== Exosome component 1 (Exosc1) in Rattus norvegicus ==

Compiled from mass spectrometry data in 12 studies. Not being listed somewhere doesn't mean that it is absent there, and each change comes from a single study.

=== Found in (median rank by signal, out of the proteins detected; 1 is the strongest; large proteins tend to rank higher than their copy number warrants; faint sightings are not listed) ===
• heart primordium [#2900 of 7200 (1 study)]
• thymus [#2100 of 3800 (1 study)]
• R28 cells [#2300 of 4200 (1 study)]
• PC12 cells [#2200 of 3900 (1 study)]
• NR8383 cells [#3100 of 6000 (1 study)]
• primitive heart tube [#3400 of 7100 (1 study)]
• cultured neuronal cells [#3300 of 6300 (1 study)]
• astrocytes [#2500 of 3700 (1 study)]
• INS-1 cells [#3000 of 5000 (1 study)]
• testis [#3600 of 5600 (1 study)]
• INS-1E cells [#5000 of 10000 (1 study)]
• bone marrow mesenchymal stromal cells [#4400 of 7300 (1 study)]

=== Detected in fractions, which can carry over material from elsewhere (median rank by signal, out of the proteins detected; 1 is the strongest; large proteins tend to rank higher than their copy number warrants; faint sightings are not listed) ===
• INS-1E cells, nucleus [#2200 of 9300 (1 study)]

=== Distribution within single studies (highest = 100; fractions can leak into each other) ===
• fractions of INS-1E cells: nucleus 100, whole 23, membranes 21, cytoplasm 19

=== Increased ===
• 3 days of differentiation vs undifferentiated myoblasts [membrane-enriched fraction of rat L6 myoblast cell line differentiated into myotubes]: 2-fold (n=3)
• 7-day myotubes vs undifferentiated myoblasts [membrane-enriched fraction of rat L6 myoblast cell line differentiated into myotubes]: 2.4-fold (n=3)

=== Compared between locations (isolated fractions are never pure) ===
• cytoplasm vs total lysate [Rattus norvegicus INS-1E cells]: 1.6-fold lower (n=3)
• nucleus vs total lysate [Rattus norvegicus INS-1E cells]: 3.9-fold higher (n=3)
• leg muscle vs kidney [Rattus norvegicus]: 5.1-fold higher (n=4)